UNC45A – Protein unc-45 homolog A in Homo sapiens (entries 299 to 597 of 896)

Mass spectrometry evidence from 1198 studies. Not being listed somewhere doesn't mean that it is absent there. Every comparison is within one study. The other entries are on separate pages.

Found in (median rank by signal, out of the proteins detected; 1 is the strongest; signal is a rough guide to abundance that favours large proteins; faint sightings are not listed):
- LS1034 cells — #1800 of 7900 (1 study)
- coronary artery endothelial cells — #1400 of 4700 (3 studies, 930 to 2200)
- DLD-1 cells — #1300 of 4200 (8 studies, middle half 1300 to 1400)
- OCI-AML2 cells — #1500 of 5200 (2 studies, 1200 to 1700)
- LOUCY cells — #1200 of 3600 (1 study)
- mural thrombus — #840 of 1700 (1 study)
- activated CD4+ T cells — #1200 of 3400 (1 study)
- SW480 cells — #1700 of 6700 (8 studies, middle half 1200 to 2000)
- lung — #1400 of 4700 (7 studies, 1200 to 2600)
- HSB-2 cells — #1200 of 3300 (1 study)
- hepatic stellate cells — #1600 of 6400 (1 study)
- SW48 cells — #1200 of 3400 (1 study)
- Caco-2 cells — #1500 of 5200 (5 studies, 440 to 1700)
- iPSC-derived neuronal cells — #1800 of 7600 (1 study)
- AML blasts — #1600 of 5800 (2 studies, 1100 to 2000)
- HT-1080 cells — #1700 of 6600 (4 studies, 1200 to 2500)
- RPTEC/TERT1 cells — #1200 of 3300 (2 studies, 1000 to 1300)
- T cells — #1300 of 4000 (5 studies, 1000 to 2000)
- HEL cells — #1500 of 5500 (1 study)
- cardiac endothelial cells — #1900 of 8400 (1 study)
- OV81.2 cells — #1800 of 7200 (1 study)
- iPSC-derived myoblasts — #1600 of 5700 (1 study)
- LN-229 cells — #1100 of 2900 (1 study)
- JSQ-3 cells — #1200 of 3300 (1 study)
- ECRF24 cells — #1200 of 3300 (1 study)
- nasal mucosa — #1300 of 4000 (1 study)
- THP-1 cells — #1400 of 4800 (17 studies, middle half 1100 to 1500)
- MelJuSo cells — #1500 of 5000 (2 studies, 1100 to 1800)
- skin-derived mast cells — #1300 of 4100 (1 study)
- 92-1 cells — #1100 of 2900 (1 study)
- induced pluripotent stem cells — #1800 of 7500 (16 studies, middle half 1300 to 2300)
- synovial fibroblasts — #1600 of 6000 (1 study)
- OCI cells — #1100 of 2900 (1 study)
- PC-3 cells — #1600 of 5800 (10 studies, middle half 1200 to 1900)
- ME-1 cells — #1600 of 5800 (1 study)
- A431 cells — #1700 of 6200 (4 studies, 1300 to 2100)
- hESC-derived organoids — #1800 of 7200 (1 study)
- MAST109 cells — #2000 of 8700 (1 study)
- CHLA-266 cells — #1100 of 2700 (1 study)
- iPSC-derived microglia — #1700 of 6500 (3 studies, 1100 to 2200)
- macrophages — #1300 of 3600 (2 studies, 590 to 2000)
- Huh7 cells (Homo sapiens with MERS coronavirus) — #1800 of 6900 (1 study)
- Mast97 cells — #2000 of 8700 (1 study)
- DKFZ-BT66 cells — #1600 of 5700 (1 study)
- RD cells — #1900 of 7700 (2 studies, 1600 to 2100)
- HFF-1 cells (Homo sapiens with Human betaherpesvirus 5) — #1500 of 5100 (1 study)
- bone marrow mesenchymal progenitor cells — #1300 of 3500 (1 study)
- C-33 A cells — #790 of 1400 (1 study)
- liver endothelial cells — #2000 of 8400 (1 study)
- CD4+CCR6+ T cells — #1500 of 5000 (1 study)
- AsPC-1 cells — #1600 of 5300 (2 studies, 1400 to 1700)
- PLB-985 cells — #1700 of 5900 (1 study)
- bone marrow mesenchymal stromal cells — #1700 of 5800 (1 study)
- midbrain organoids — #1700 of 6300 (1 study)
- mammary xenograft tumor (Homo sapiens with Mus musculus) — #2000 of 8100 (1 study)
- NT2-D1 cells — #1500 of 4800 (1 study)
- esophagus — #1100 of 2800 (6 studies, 590 to 1900)
- sputum — #1000 of 2200 (2 studies, 830 to 1200)
- NB4 cells — #1700 of 6000 (1 study)
- HPB-ALL cells — #1200 of 3200 (1 study)
- BLM cells — #1900 of 7700 (1 study)
- SUP-T1 cells — #1200 of 3100 (1 study)
- HPAC cells — #1400 of 4100 (2 studies, 1300 to 1500)
- sperm — #1400 of 4000 (7 studies, 500 to 2700)
- gingival crevicular fluid (Homo sapiens with microbial community) — #1100 of 2500 (1 study)
- pericytes — #1800 of 6500 (1 study)
- PeTa cells — #1300 of 3700 (1 study)
- exocrine pancreas — #1700 of 5800 (2 studies, 1600 to 1800)
- gingival fibroblasts (Homo sapiens with Human alphaherpesvirus 1) — #1600 of 5200 (1 study)
- skeletal muscle myotubes — #1300 of 3400 (2 studies, 680 to 1900)
- QH cells — #1300 of 3500 (1 study)
- 451Lu cells — #1400 of 4000 (1 study)
- ovarian tumor — #1900 of 7300 (3 studies, 1300 to 2600)
- LX-2 cells — #1900 of 7300 (2 studies)
- THP-1 macrophages — #1600 of 4800 (8 studies, middle half 1300 to 1600)
- jejunal enteroids — #1800 of 6700 (1 study)
- SW1463 cells — #2100 of 8600 (1 study)
- Caco-2 cells (Homo sapiens with Severe acute respiratory syndrome coronavirus 2) — #1600 of 5100 (4 studies, 930 to 1700)
- JeKo-1 cells — #1700 of 5500 (1 study)
- MD55A3 cells — #2000 of 7700 (1 study)
- MOLT-16 cells — #1300 of 3400 (1 study)
- OKF6/TERT1 cells — #1400 of 4100 (1 study)
- NCI-H660 cells — #2200 of 9500 (1 study)
- fibroblasts (Homo sapiens with Human betaherpesvirus 5) — #1900 of 6900 (1 study)
- SK-OV-3 cells — #1500 of 4400 (4 studies, 1100 to 1700)
- ALL-SIL cells — #1300 of 3300 (1 study)
- H292 cells — #920 of 1700 (1 study)
- skin — #1300 of 3400 (9 studies, middle half 1300 to 1400)
- ERα-CALUX cells — #1600 of 4700 (1 study)
- Jurkat cells — #1800 of 6300 (16 studies, middle half 1500 to 2200)
- MEG-01 cells — #1900 of 7300 (2 studies, 1700 to 2200)
- A549-ACE2 cells (Homo sapiens with Severe acute respiratory syndrome-related coronavirus) — #1700 of 5700 (1 study)
- NCI-H292 cells — #1800 of 6000 (1 study)
- B-ALL cells — #970 of 1800 (1 study)
- myoblasts — #1300 of 3400 (1 study)
- SW1710 cells — #1200 of 2500 (1 study)
- MIA PaCa-2 cells — #1700 of 5600 (10 studies, middle half 1300 to 2300)
- olfactory neuroepithelial cells — #1200 of 2900 (1 study)
- colon goblet cells — #1900 of 6800 (1 study)
- low-grade serous ovarian carcinoma cell lines — #1700 of 5500 (1 study)
- oral squamous cell carcinoma — #1600 of 4600 (1 study)
- A431/CCKBR cells — #1400 of 3500 (1 study)
- SNU-387 cells — #1900 of 6300 (2 studies, 1400 to 2300)
- LPS141 cells — #1900 of 6600 (1 study)
- SK-N-BE(2) cells — #1900 of 6600 (2 studies, 1300 to 2500)
- H460 cells — #1900 of 6500 (1 study)
- bronchial epithelial cells (Homo sapiens with Severe acute respiratory syndrome-related coronavirus) — #1700 of 5400 (1 study)
- CD8+ CAR-T cells — #1900 of 6400 (1 study)
- embryonic stem cells — #2000 of 7200 (5 studies, 680 to 2300)
- Capan-2 cells — #1400 of 3600 (2 studies, 1300 to 1600)
- dermis — #1200 of 2500 (2 studies)
- iPSC-derived cardiomyocytes — #1900 of 6400 (4 studies, 1600 to 2900)
- esophageal epithelium — #1200 of 2500 (1 study)
- PEER cells — #1400 of 3400 (1 study)
- tonsil — #1700 of 5000 (1 study)
- mobilized peripheral blood CD34+ cells — #2200 of 8300 (1 study)
- HFF-1 cells — #1600 of 4700 (4 studies, 1400 to 2000)
- bone marrow plasma cells — #1700 of 4900 (2 studies, 620 to 2800)
- VL-17A cells — #1900 of 6100 (1 study)
- BxPC-3 cells — #1400 of 3300 (3 studies, 1400 to 1500)
- IGROV1 cells — #1700 of 5200 (1 study)
- SW620 cells — #2000 of 6700 (4 studies, 1400 to 2500)
- HPAF-II cells — #1700 of 4900 (1 study)
- MCF10A cells — #1600 of 4500 (10 studies, middle half 950 to 1800)
- iPSC-derived endothelial cells — #2000 of 6700 (1 study)
- UM-UC-3 cells — #1600 of 4100 (2 studies, 1500 to 1700)
- trophectoderm stem cells — #1300 of 3000 (1 study)
- ES-2 cells — #1700 of 4800 (1 study)
- iPSC-derived retinal pigment epithelium — #2100 of 7600 (1 study)
- Calu-3 cells — #2100 of 7400 (2 studies)
- bronchial epithelial cells (Homo sapiens with Severe acute respiratory syndrome coronavirus 2) — #1800 of 5400 (1 study)
- leukemic stem/progenitor cells — #2200 of 7800 (1 study)
- hCMEC/D3 cells — #1800 of 5500 (2 studies, 1600 to 2000)
- bronchial epithelial cells — #1500 of 3700 (3 studies, 860 to 1600)
- KGN cells — #1600 of 4100 (3 studies, 1400 to 1800)
- infrarenal aorta — #1200 of 2300 (1 study)
- induced regulatory T cells — #1500 of 3500 (1 study)
- SQ20B cells — #1400 of 3200 (1 study)
- pericytes (Homo sapiens with Severe acute respiratory syndrome coronavirus 2) — #2000 of 6500 (1 study)
- pancreatic cancer cells — #2100 of 7000 (2 studies, 1300 to 2800)
- CCRF-CEM cells — #1500 of 3600 (1 study)
- SGBS preadipocytes — #1300 of 2600 (1 study)
- Merkel cell carcinoma xenograft tumor (Homo sapiens with Mus musculus) — #2600 of 11000 (1 study)
- ABC-1 cells — #1400 of 3300 (1 study)
- IMR-90 cells — #2100 of 7500 (1 study)
- HK-2 cells (Homo sapiens with Severe acute respiratory syndrome coronavirus 2) — #1600 of 4300 (1 study)
- HEK293T cells (Homo sapiens with Severe acute respiratory syndrome coronavirus 2) — #1800 of 5200 (1 study)
- monocyte-derived macrophages — #1900 of 5700 (7 studies, 870 to 3800)
- pericytes (Homo sapiens with Human immunodeficiency virus 1 with Severe acute respiratory syndrome coronavirus 2) — #2000 of 6500 (1 study)
- Caki-2 cells — #1400 of 3300 (1 study)
- myoblasts (Homo sapiens with Zika virus) — #1400 of 3300 (1 study)
- colon submucosa/wall — #1400 of 3000 (1 study)
- HGEK-16 gingival keratinocytes (Homo sapiens with Aggregatibacter actinomycetemcomitans) — #1400 of 3300 (1 study)
- neuroepithelial stem cells — #1400 of 3200 (1 study)
- honeycomb cyst airway — #1500 of 3500 (1 study)
- exocrine pancreas parenchyma — #1900 of 5900 (1 study)
- Caki-1 cells — #1500 of 3400 (1 study)
- endothelial colony forming cells — #2300 of 8300 (1 study)
- ACHN cells — #1500 of 3400 (1 study)
- anterior lens capsule — #1900 of 5500 (1 study)
- N/TERT-1 keratinocytes — #2100 of 6900 (1 study)
- blood neutrophils — #1600 of 4000 (6 studies, 1100 to 2600)
- naive T cells — #1900 of 5400 (1 study)
- GAMG cells — #2100 of 7000 (2 studies, 1500 to 2700)
- Hep3B2.1-7 cells — #2100 of 6600 (1 study)
- medulloblastoma — #2200 of 7700 (2 studies, 2000 to 2400)
- colon mucosa — #1600 of 3700 (4 studies, 1400 to 1900)
- SEM cells — #2300 of 8100 (1 study)
- alveolar type 2 epithelial cells — #1300 of 2600 (1 study)
- pancreatic tumor epithelium — #1400 of 3200 (1 study)
- LN-18 cells — #1200 of 2300 (1 study)
- SK-MEL-239 cells — #1800 of 4700 (1 study)
- A2780 cells — #2200 of 7300 (3 studies, 2000 to 2300)
- kidney — #1700 of 4200 (4 studies, 1100 to 2600)
- pancreas — #1700 of 4500 (5 studies, 1600 to 2100)
- LGG275 astrocytoma cells — #1900 of 5300 (1 study)
- colon cancer cells — #2000 of 6100 (1 study)
- HepG2 cells — #2000 of 5800 (21 studies, middle half 1800 to 2300)
- SiHa cells — #990 of 1400 (1 study)
- memory T cells — #1900 of 5500 (1 study)
- AC16 cells — #2100 of 6500 (2 studies, 1900 to 2300)
- ChiPS4 cells — #1600 of 3900 (1 study)
- coronary artery smooth muscle cells — #1600 of 3600 (2 studies, 1500 to 1600)
- visceral adipose tissue — #1200 of 2300 (1 study)
- HFF-1 cells (Homo sapiens with Monkeypox virus) — #1400 of 3000 (1 study)
- SNU-423 cells — #2100 of 6600 (1 study)
- colon — #1700 of 4400 (6 studies, 1600 to 2200)
- PSN1 cells — #2500 of 8900 (1 study)
- T-ALL cells — #2300 of 7500 (1 study)
- H4 cells — #1900 of 5100 (1 study)
- 22Rv1 cells — #1900 of 5100 (7 studies, 1300 to 2500)
- P12-ICHIKAWA cells — #1500 of 3300 (1 study)
- WI-38 cells — #1300 of 2500 (1 study)
- cerebral organoids — #2000 of 5400 (7 studies, 1700 to 3300)
- adrenal gland — #2100 of 6300 (3 studies, 1400 to 2200)
- MKN cells — #1300 of 2200 (1 study)
- skin fibroblasts — #1700 of 3900 (8 studies, middle half 1400 to 2000)
- olfactory mucosa — #1500 of 3300 (1 study)
- JHOC-5 cells — #2200 of 6900 (2 studies, 1700 to 2800)
- bone marrow reticulocytes — #1100 of 1700 (1 study)
- hepatic progenitor cells — #1600 of 3400 (1 study)
- tear fluid — #1500 of 3100 (4 studies, 1100 to 1500)
- neural stem cells — #2500 of 8400 (2 studies, 2400 to 2500)
- HGEK-16 gingival keratinocytes (Homo sapiens with Aggregatibacter aphrophilus with Aggregatibacter actinomycetemcomitans) — #1600 of 3300 (1 study)
- thyroid — #1200 of 1900 (1 study)
- urinary bladder — #1800 of 4600 (1 study)
- DKFZ-BT40 cells — #2000 of 5600 (1 study)
- differentiated neural progenitor cells — #2100 of 5900 (1 study)
- amnion — #1200 of 2100 (1 study)
- BJ fibroblasts — #1400 of 2500 (1 study)
- cardiac fibroblasts — #1300 of 2400 (1 study)
- skin mast cells — #1500 of 2900 (1 study)
- SK-MEL-2 cells — #2200 of 6600 (1 study)
- chronic lymphocytic leukemia cells — #1700 of 3800 (3 studies, 1500 to 2400)
- medulloblastoma tumor — #2500 of 8300 (1 study)
- adipose tissue mast cells — #1500 of 3000 (1 study)
- subcutaneous adipose tissue — #1700 of 3900 (3 studies, 1200 to 2700)
- CHP-212 cells — #1200 of 1900 (1 study)
- HGEK-16 gingival keratinocytes (Homo sapiens with Aggregatibacter aphrophilus) — #1600 of 3300 (1 study)
- induced neurons — #2100 of 5900 (5 studies, 980 to 3000)
- astrocytes — #1800 of 4000 (3 studies, 810 to 2400)
- imBMEP-A cells — #1600 of 3500 (1 study)
- BT40 cells — #1900 of 4600 (1 study)
- SF188 cells — #1500 of 2800 (1 study)
- CD4+ CAR-T cells — #2000 of 5100 (1 study)
- PANC-1 and stellate cell co-culture — #1300 of 2200 (1 study)
- MDA-MB-415 cells — #1800 of 4000 (1 study)
- blood — #1700 of 3400 (1 study)
- liver metastasis — #2400 of 7000 (1 study)
- BE(2)-C cells — #2100 of 5400 (2 studies, 2100 to 2200)
- NCH82 cells — #1500 of 2600 (1 study)
- HGEK-16 gingival keratinocytes — #1600 of 3100 (1 study)
- KURAMOCHI cells — #2100 of 5100 (1 study)
- EBC-1 cells — #2400 of 7100 (1 study)
- MKL-1 cells (Homo sapiens with Merkel cell polyomavirus) — #1800 of 3900 (1 study)
- bone marrow leukemic blasts — #1400 of 2200 (1 study)
- craniopharyngioma — #1800 of 3600 (1 study)
- stem cell-derived cardiomyocyte aggregates — #1800 of 4000 (1 study)
- OMM2.5 cells — #1700 of 3400 (1 study)
- iPS cells — #1800 of 3800 (4 studies, 1800 to 1900)
- adipose-derived stem cells — #1600 of 3100 (1 study)
- hematopoietic stem cells — #1700 of 3500 (1 study)
- adipocytes — #1800 of 3700 (2 studies, 1300 to 2300)
- hepatocyte spheroids — #1800 of 3700 (1 study)
- hepatocyte-like cells — #1700 of 3300 (1 study)
- HCC1937 cells — #1900 of 4100 (1 study)
- lung tumor — #2000 of 4700 (5 studies, 1100 to 3100)
- iPSC-derived macrophages — #2200 of 5300 (3 studies, 2100 to 3000)
- prefrontal cortex — #2800 of 8500 (1 study)
- NIH:OVCAR-3 cells — #2100 of 4900 (1 study)
- AMO-1 cells — #1900 of 3900 (2 studies, 1200 to 2600)
- intermediate monocytes — #1900 of 4100 (1 study)
- testis — #2300 of 5700 (1 study)
- AML cells — #2300 of 5800 (4 studies, 600 to 3000)
- prostate cancer organoids — #2500 of 7100 (1 study)
- nasal epithelium ALI culture (Homo sapiens with Severe acute respiratory syndrome coronavirus 2) — #2000 of 4300 (1 study)
- SK-N-BE(2) cells (Homo sapiens with Human alphaherpesvirus 3) — #2300 of 5600 (1 study)
- NCI-H23 cells — #2200 of 5400 (2 studies, 1600 to 2900)
- intestinal organoid monolayers (Homo sapiens with microbial community) — #2400 of 6300 (1 study)
- AC16 cells (Homo sapiens with Severe acute respiratory syndrome coronavirus 2) — #2000 of 4400 (1 study)
- pancreatic stroma — #2200 of 5300 (1 study)
- HPDE cells — #1500 of 2500 (1 study)
- low-density neutrophils — #1700 of 3200 (1 study)
- neural progenitor cells — #2500 of 6500 (4 studies, 1400 to 3300)
- CD8+ T cell clones — #1600 of 2800 (1 study)
- OVCAR-3 cells — #2900 of 8700 (2 studies, 2000 to 3800)
- podocytes — #1600 of 2700 (2 studies)
- OVSAHO cells — #2200 of 5000 (1 study)
- Hs 766T cells — #1600 of 2700 (1 study)
- femoral artery — #1900 of 3600 (1 study)
- nasal epithelium ALI culture — #2000 of 4300 (1 study)
- HepAD38 cells — #2100 of 4400 (1 study)
- PL45 cells — #1600 of 2500 (1 study)
- NLF cells — #1900 of 3600 (1 study)
- RCC4 cells — #2500 of 6300 (1 study)
- neuroblastoma cells — #1900 of 3800 (1 study)
- SeAx cells — #1900 of 3500 (1 study)
- thyroid gland — #2000 of 4100 (2 studies, 1700 to 2400)
- peripheral blood leukemia cells — #2400 of 5600 (3 studies, 1900 to 2500)
- 2102Ep cells — #1800 of 3200 (1 study)
- CD3+ T cells — #1800 of 3100 (1 study)
- conventional CD4+ T cells — #1700 of 3000 (1 study)
- CFPAC-1 cells — #1500 of 2100 (1 study)
- iris — #1700 of 2800 (1 study)
- CD34+ bone marrow cells — #2100 of 4100 (1 study)
- MO3.13 cells — #1800 of 3200 (1 study)
- transplanted colon organoids — #2200 of 4700 (1 study)
- iPSC-derived cardiomyocyte differentiation culture — #2100 of 4400 (1 study)
- astrocytes (Homo sapiens with Severe acute respiratory syndrome coronavirus 2) — #2500 of 5600 (1 study)
- HepaRG cells — #1600 of 2400 (1 study)
- monocytes (Homo sapiens with Zika virus) — #1800 of 2800 (1 study)
- NBL-S cells — #2100 of 3900 (1 study)
- monocytes — #1800 of 3000 (3 studies)
- SK-HEP-1 cells — #2000 of 3600 (1 study)
- glioblastoma stem cells — #1900 of 3400 (1 study)
- stratum corneum — #2000 of 3500 (1 study)
- WM-266-4 cells — #1600 of 2500 (1 study)
- colorectal adenoma — #2400 of 5200 (2 studies)
- regulatory T cells — #1900 of 3100 (1 study)